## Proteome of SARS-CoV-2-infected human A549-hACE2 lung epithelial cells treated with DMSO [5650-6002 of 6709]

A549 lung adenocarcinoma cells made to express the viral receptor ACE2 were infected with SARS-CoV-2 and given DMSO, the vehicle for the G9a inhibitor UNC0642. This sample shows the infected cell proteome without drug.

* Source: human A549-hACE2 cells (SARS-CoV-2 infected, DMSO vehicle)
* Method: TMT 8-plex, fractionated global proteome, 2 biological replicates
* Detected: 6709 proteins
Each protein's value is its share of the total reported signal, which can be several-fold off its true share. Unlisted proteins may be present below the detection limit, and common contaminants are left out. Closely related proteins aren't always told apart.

GM2A [P17900]: 14 ppm; DHRS11 [Q6UWP2]: 14 ppm; CDK8 [P49336]: 14 ppm; SCYL3 [Q8IZE3]: 14 ppm; LMBRD2 [Q68DH5]: 14 ppm; EI24 [O14681]: 14 ppm; SNTB1 [Q13884]: 14 ppm; RGS10 [O43665]: 14 ppm; RCCD1 [A6NED2]: 14 ppm; FAM111A [Q96PZ2]: 14 ppm; PAFAH2 [Q99487]: 14 ppm; CENPU [Q71F23]: 14 ppm; CEP170B [Q9Y4F5]: 14 ppm; PRAG1 [Q86YV5]: 14 ppm; CWC27 [Q6UX04]: 14 ppm.
EAF1/EAF2 [Q96JC9]: 14 ppm; FEM1B [Q9UK73]: 14 ppm; RALGPS2 [Q86X27]: 14 ppm; CLP1 [Q92989]: 14 ppm; MAPK8 [P45983]: 14 ppm; TMEM177 [Q53S58]: 14 ppm; PTBP2 [Q9UKA9]: 14 ppm; SERGEF [Q9UGK8]: 14 ppm; PLXNB1 [O43157]: 14 ppm; PEX13 [Q92968]: 14 ppm; WASF1 [Q92558]: 14 ppm; CDYL [Q9Y232]: 14 ppm; RP9 [Q8TA86]: 14 ppm; WBP4 [O75554]: 14 ppm; GLIS3 [Q8NEA6]: 14 ppm.
RAVER2 [Q9HCJ3]: 14 ppm; DTNBP1 [Q96EV8]: 14 ppm; MED30 [Q96HR3]: 14 ppm; ZNF740 [Q8NDX6]: 14 ppm; HSD17B8 [Q92506]: 14 ppm; PDSS2 [Q86YH6]: 14 ppm; CA13 [Q8N1Q1]: 14 ppm; WIPI2 [Q9Y4P8]: 14 ppm; RHBDD2 [Q6NTF9]: 14 ppm; POMK [Q9H5K3]: 14 ppm; KANSL1 [Q7Z3B3]: 14 ppm; ATXN7L3B [Q96GX2]: 14 ppm; FCHSD1 [Q86WN1]: 14 ppm; ACAD8 [Q9UKU7]: 14 ppm; PHF23 [Q9BUL5]: 14 ppm.
ATRIP [Q8WXE1]: 13 ppm; TC2N [Q8N9U0]: 13 ppm; TAMM41 [Q96BW9]: 13 ppm; DIP2C [Q9Y2E4]: 13 ppm; UNK [Q9C0B0]: 13 ppm; IRF9 [Q00978]: 13 ppm; PON1 [P27169]: 13 ppm; TADA3 [O75528]: 13 ppm; BNIP3L [O60238]: 13 ppm; NOL12 [Q9UGY1]: 13 ppm; URM1 [Q9BTM9]: 13 ppm; LATS1 [O95835]: 13 ppm; STXBP4 [Q6ZWJ1]: 13 ppm; SLC26A6 [Q9BXS9]: 13 ppm; HDAC3 [O15379]: 13 ppm.
KDM5A [P29375]: 13 ppm; NGEF [Q8N5V2]: 13 ppm; OBI1 [Q5W0B1]: 13 ppm; PLCH1 [Q4KWH8]: 13 ppm; STBD1 [O95210]: 13 ppm; TMEM9B [Q9NQ34]: 13 ppm; GATC [O43716]: 13 ppm; TAF7 [Q15545]: 13 ppm; NKIRAS1 [Q9NYS0]: 13 ppm; ATF7 [P17544]: 13 ppm; RBMXL1 [Q96E39]: 13 ppm; ESS2 [Q96DF8]: 13 ppm; RBMS1 [P29558]: 13 ppm; RBSN [Q9H1K0]: 13 ppm; GCFC2 [P16383]: 13 ppm.
PTCD2 [Q8WV60]: 13 ppm; PRR15 [Q8IV56]: 13 ppm; LONP2 [Q86WA8]: 13 ppm; ZFTRAF1 [P0DTL6]: 13 ppm; FASTKD3 [Q14CZ7]: 13 ppm; SHQ1 [Q6PI26]: 13 ppm; PIK3R1 [P27986]: 13 ppm; BMPR1A [P36894]: 13 ppm; TTC7A [Q9ULT0]: 13 ppm; VMA12 [Q8N511]: 13 ppm; CCM2 [Q9BSQ5]: 13 ppm; HDHD2 [Q9H0R4]: 13 ppm; ALG11 [Q2TAA5]: 13 ppm; GINM1 [Q9NU53]: 13 ppm; LYRM1 [O43325]: 13 ppm.
KDELR1/KDELR2 [P24390]: 13 ppm; PTGES [O14684]: 13 ppm; NOPCHAP1 [Q8N5I9]: 13 ppm; TRMU [O75648]: 13 ppm; BORCS7 [Q96B45]: 13 ppm; ZYG11B [Q9C0D3]: 13 ppm; FAM241B [Q96D05]: 13 ppm; RNF149 [Q8NC42]: 13 ppm; CARD19 [Q96LW7]: 13 ppm; CRMP1 [Q14194]: 13 ppm; CES3 [Q6UWW8]: 13 ppm; CFD [P00746]: 13 ppm; TMEM192 [Q8IY95]: 13 ppm; CEP350 [Q5VT06]: 13 ppm; MFSD1 [Q9H3U5]: 13 ppm.
YIF1B [K7EPQ7]: 13 ppm; CDCA7L [Q96GN5]: 13 ppm; GTF2H3 [Q13889]: 13 ppm; SREK1IP1 [Q8N9Q2]: 13 ppm; IRS1 [P35568]: 13 ppm; TANC2 [Q9HCD6]: 13 ppm; PCDHA12/PCDHAC1/PCDHA8/… [Q9UN75]: 13 ppm; XRCC3 [O43542]: 13 ppm; LGR4 [Q9BXB1]: 13 ppm; FBXO38 [Q6PIJ6]: 13 ppm; PODXL [O00592]: 13 ppm; MAP9 [Q49MG5]: 13 ppm; KHNYN [O15037]: 13 ppm; CEPT1 [Q9Y6K0]: 13 ppm; RAP2A [P10114]: 13 ppm.
BIN3 [Q9NQY0]: 13 ppm; NUDT14 [O95848]: 13 ppm; MICOS10 [Q5TGZ0]: 13 ppm; XPO6 [Q96QU8]: 13 ppm; RAB15 [P59190]: 13 ppm; TYW3 [Q6IPR3]: 13 ppm; CENPC [Q03188]: 13 ppm; GCHFR [P30047]: 13 ppm; FRMD8/FRMD8P1 [Q9BZ67]: 13 ppm; SMIM12 [Q96EX1]: 13 ppm; RAB3A [P20336]: 13 ppm; FBXO28 [Q9NVF7]: 13 ppm; PALM2AKAP2 [Q9Y2D5]: 13 ppm; NDUFV3 [P56181]: 13 ppm; SLX9 [Q9NSI2]: 13 ppm.
TRAPPC10 [P48553]: 13 ppm; COMMD3 [Q9UBI1]: 13 ppm; STXBP5 [Q5T5C0]: 12 ppm; CTDSP1 [Q9GZU7]: 12 ppm; PHAF1 [Q9BSU1]: 12 ppm; POP5 [Q969H6]: 12 ppm; APOBEC3C [Q9NRW3]: 12 ppm; CCNA2 [P20248]: 12 ppm; ARL5B [Q96KC2]: 12 ppm; KCNAB2 [A0A590UJV4]: 12 ppm; TTC9C [Q8N5M4]: 12 ppm; DCAF6 [Q58WW2]: 12 ppm; DMAC2 [Q9NW81]: 12 ppm; DGUOK [Q16854]: 12 ppm; RAB33B [Q9H082]: 12 ppm.
EBAG9 [O00559]: 12 ppm; C1orf198 [Q9H425]: 12 ppm; TBC1D2B [Q9UPU7]: 12 ppm; NEU1 [Q99519]: 12 ppm; RLIM [Q9NVW2]: 12 ppm; TIPIN [Q9BVW5]: 12 ppm; OXLD1/ZNF598 [Q5BKU9]: 12 ppm; B3GAT3 [O94766]: 12 ppm; CBLB [Q13191]: 12 ppm; GEMIN7 [Q9H840]: 12 ppm; WDR54 [Q9H977]: 12 ppm; NUAK2 [Q9H093]: 12 ppm; TMEM238 [C9JI98]: 12 ppm; SMIM20 [Q8N5G0]: 12 ppm; DCUN1D4 [Q92564]: 12 ppm.
COQ8A [Q8NI60]: 12 ppm; TMEM259 [Q4ZIN3]: 12 ppm; ATAD5 [Q96QE3]: 12 ppm; PASK [Q96RG2]: 12 ppm; CBLL1 [Q75N03]: 12 ppm; HERC5 [Q9UII4]: 12 ppm; NOMO3 [P69849]: 12 ppm; DNM3 [Q9UQ16]: 12 ppm; PPP1R12B [O60237]: 12 ppm; CCDC71L [Q8N9Z2]: 12 ppm; DPY30 [Q9C005]: 12 ppm; SP3 [Q02447]: 12 ppm; LRP6 [O75581]: 12 ppm; TNFAIP8 [O95379]: 12 ppm; TMEM126B [Q8IUX1]: 12 ppm.
STX10 [O60499]: 12 ppm; LAPTM4A [Q15012]: 12 ppm; C1orf122 [Q6ZSJ8]: 12 ppm; EPB41L4A [Q9HCS5]: 12 ppm; RIT1 [Q92963]: 12 ppm; STX3 [Q13277]: 12 ppm; RGPD8/RGPD5 [O14715]: 12 ppm; MAP3K2 [Q9Y2U5]: 12 ppm; NLRX1 [Q86UT6]: 12 ppm; HMG20B [Q9P0W2]: 12 ppm; ERG28 [Q9UKR5]: 12 ppm; OGFOD2 [Q6N063]: 12 ppm; KHDC4 [Q7Z7F0]: 12 ppm; ACSM3 [Q53FZ2]: 12 ppm; DDHD1 [Q8NEL9]: 12 ppm.
FANCB [Q8NB91]: 12 ppm; GEMIN8 [Q9NWZ8]: 12 ppm; TNRC6A [Q8NDV7]: 12 ppm; MAF1 [Q9H063]: 12 ppm; TAF6L [Q9Y6J9]: 12 ppm; PRMT9 [Q6P2P2]: 12 ppm; KNSTRN [Q9Y448]: 12 ppm; RSBN1 [Q5VWQ0]: 12 ppm; KLF16 [Q9BXK1]: 12 ppm; GEMIN6 [Q8WXD5]: 12 ppm; MT-ND4 [P03905]: 12 ppm; NAA38 [Q9BRA0]: 12 ppm; NOS1AP [O75052]: 12 ppm; MLLT11 [Q13015]: 12 ppm; KCTD3 [Q9Y597]: 12 ppm.
KRIT1 [O00522]: 12 ppm; POFUT2 [Q9Y2G5]: 12 ppm; ZNRF2 [Q8NHG8]: 12 ppm; GTF3C6 [Q969F1]: 12 ppm; EBP [Q15125]: 12 ppm; AGO1/AGO3/AGO4 [Q9UL18]: 12 ppm; UBE2B [P63146]: 12 ppm; SPG11 [Q96JI7]: 12 ppm; TRAF6 [Q9Y4K3]: 12 ppm; PEAK1 [Q9H792]: 12 ppm; AGPAT3 [Q9NRZ7]: 12 ppm; ZNF292 [O60281]: 12 ppm; NIPA2/NIPAL1 [Q8N8Q9]: 12 ppm; UBE2D1/UBE2D4 [P51668]: 12 ppm; ZC3H12A [Q5D1E8]: 12 ppm.
NEDD9 [Q14511]: 12 ppm; PITX1 [P78337]: 12 ppm; GMEB2 [Q9UKD1]: 12 ppm; ZDHHC17 [Q8IUH5]: 12 ppm; GPN3 [Q9UHW5]: 12 ppm; HID1 [Q8IV36]: 12 ppm; PCYOX1L [Q8NBM8]: 12 ppm; TMEM168 [Q9H0V1]: 11 ppm; MED10 [Q9BTT4]: 11 ppm; SMOX [Q9NWM0]: 11 ppm; GTPBP3 [Q969Y2]: 11 ppm; DAXX [Q9UER7]: 11 ppm; ARPC1A [Q92747]: 11 ppm; PARPBP [Q9NWS1]: 11 ppm; TGIF1 [Q15583]: 11 ppm.
GZF1 [Q9H116]: 11 ppm; SLC30A7 [Q8NEW0]: 11 ppm; CTU1 [Q7Z7A3]: 11 ppm; ABL2 [P42684]: 11 ppm; ADGRG6 [Q86SQ4]: 11 ppm; CARD8 [Q9Y2G2]: 11 ppm; CDK4 [P11802]: 11 ppm; CKAP2 [Q8WWK9]: 11 ppm; CMTM4 [Q8IZR5]: 11 ppm; MBD1 [Q9UIS9]: 11 ppm; FSTL3 [O95633]: 11 ppm; PPP1R3D [O95685]: 11 ppm; DNAH7 [Q8WXX0]: 11 ppm; PHF8 [Q9UPP1]: 11 ppm; GDPD1 [Q8N9F7]: 11 ppm.
RABEPK [Q7Z6M1]: 11 ppm; SLC25A32 [Q9H2D1]: 11 ppm; SERINC5 [Q86VE9]: 11 ppm; ARHGEF16 [Q5VV41]: 11 ppm; LGALSL [Q3ZCW2]: 11 ppm; MEGF8 [Q7Z7M0]: 11 ppm; CHTF18 [Q8WVB6]: 11 ppm; MBD4 [O95243]: 11 ppm; C1orf52 [Q8N6N3]: 11 ppm; TDG [Q13569]: 11 ppm; ZFYVE27 [Q5T4F4]: 11 ppm; SUFU [Q9UMX1]: 11 ppm; MYRF [Q9Y2G1]: 11 ppm; CHCHD6 [Q9BRQ6]: 11 ppm; GNPTG [Q9UJJ9]: 11 ppm.
TEX2 [Q8IWB9]: 11 ppm; KBTBD4 [Q9NVX7]: 11 ppm; EVL [Q9UI08]: 11 ppm; ST3GAL4 [Q11206]: 11 ppm; WWP2 [O00308]: 11 ppm; NR4A3 [Q92570]: 11 ppm; TXNDC15 [Q96J42]: 11 ppm; MFSD6 [Q6ZSS7]: 11 ppm; LRRK2 [Q5S007]: 11 ppm; CEP43 [O95684]: 11 ppm; PSMG3 [Q9BT73]: 11 ppm; SPOUT1 [Q5T280]: 11 ppm; NKAP/NKAPL [Q8N5F7]: 11 ppm; NCKIPSD [Q9NZQ3]: 11 ppm; MED11 [Q9P086]: 11 ppm.
TCEAL1 [Q15170]: 11 ppm; AMZ2 [Q86W34]: 11 ppm; DNAJC5 [Q9H3Z4]: 11 ppm; ABHD4 [Q8TB40]: 11 ppm; CARNMT1 [Q8N4J0]: 11 ppm; OSBPL10 [Q9BXB5]: 11 ppm; NAT9 [Q9BTE0]: 11 ppm; TRIT1 [Q9H3H1]: 11 ppm; ARL6IP6 [Q8N6S5]: 11 ppm; RNF7 [Q9UBF6]: 11 ppm; DIP2A [Q14689]: 11 ppm; NFYA [P23511]: 11 ppm; SUMF1 [Q8NBK3]: 11 ppm; TMEM50A [O95807]: 11 ppm; HNF1B [P35680]: 11 ppm.
STRA6 [Q9BX79]: 11 ppm; TSEN54 [Q7Z6J9]: 11 ppm; TBC1D10A [Q9BXI6]: 11 ppm; MARS2 [Q96GW9]: 11 ppm; TOP3A [Q13472]: 11 ppm; NDUFB2 [O95178]: 11 ppm; NME7 [Q9Y5B8]: 11 ppm; TCF20 [Q9UGU0]: 11 ppm; NMNAT1 [Q9HAN9]: 11 ppm; WDR73 [Q6P4I2]: 11 ppm; CNOT6 [Q9ULM6]: 11 ppm; POLR3F [Q9H1D9]: 11 ppm; NETO2 [Q8NC67]: 11 ppm; C2orf69 [Q8N8R5]: 11 ppm; ARL14EP [Q8N8R7]: 11 ppm.
WDR76 [Q9H967]: 10 ppm; IFITM2/IFITM1/IFITM3 [Q01629]: 10 ppm; POLR3H [Q9Y535]: 10 ppm; WDR45 [Q9Y484]: 10 ppm; B9D1 [Q9UPM9]: 10 ppm; ARV1 [Q9H2C2]: 10 ppm; FAM168A [Q92567]: 10 ppm; TAF1L/TAF1 [Q8IZX4]: 10 ppm; PLEKHA3 [Q9HB20]: 10 ppm; NEIL2 [Q969S2]: 10 ppm; GTF2IRD1 [Q9UHL9]: 10 ppm; FAM120B [Q96EK7]: 10 ppm; TUBGCP4 [Q9UGJ1]: 10 ppm; ALKBH1 [Q13686]: 10 ppm; CADM4 [Q8NFZ8]: 10 ppm.
USP40 [Q9NVE5]: 10 ppm; ATG101 [Q9BSB4]: 10 ppm; CDR2 [Q01850]: 10 ppm; MZT1 [Q08AG7]: 10 ppm; SEC14L1 [Q92503]: 10 ppm; PHKA2 [P46019]: 10 ppm; TOR1B [O14657]: 10 ppm; GEN1 [Q17RS7]: 10 ppm; ECSIT [Q9BQ95]: 10 ppm; MAD2L1BP [Q15013]: 10 ppm; ATP11B [Q9Y2G3]: 10 ppm; SLC25A51/SLC25A52 [Q9H1U9]: 10 ppm; RAD17 [O75943]: 10 ppm; SLC25A36 [Q96CQ1]: 10 ppm; KIRREL1 [Q96J84]: 10 ppm.
FAM241A [Q8N8J7]: 10 ppm; ZNF146 [Q15072]: 10 ppm; FBXO11 [Q86XK2]: 10 ppm; GLRX2 [Q9NS18]: 10 ppm; HECTD4 [Q9Y4D8]: 10 ppm; GKAP1 [Q5VSY0]: 10 ppm; MB [P02144]: 10 ppm; XYLT2 [Q9H1B5]: 10 ppm.